**Staphylococcus aureus SAUSA300_1844 thioredoxin-dependent peroxiredoxin**

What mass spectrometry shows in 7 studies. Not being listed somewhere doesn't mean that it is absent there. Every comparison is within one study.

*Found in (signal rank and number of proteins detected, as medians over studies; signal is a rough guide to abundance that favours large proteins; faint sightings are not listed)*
- cultured cells	#340 of 1400 (7 studies, 300 to 450)

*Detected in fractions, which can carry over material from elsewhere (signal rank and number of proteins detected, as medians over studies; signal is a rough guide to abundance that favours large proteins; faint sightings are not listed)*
- cultured cells, culture medium	#320 of 1400 (1 study)

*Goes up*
- 6 h vs 3 h of growth [cells of Staphylococcus aureus USA300 LAC grown in TSB]: 1.7-fold (n=4)
- 16 h vs 3 h of growth [cells of Staphylococcus aureus USA300 LAC grown in TSB]: 2.3-fold (n=4)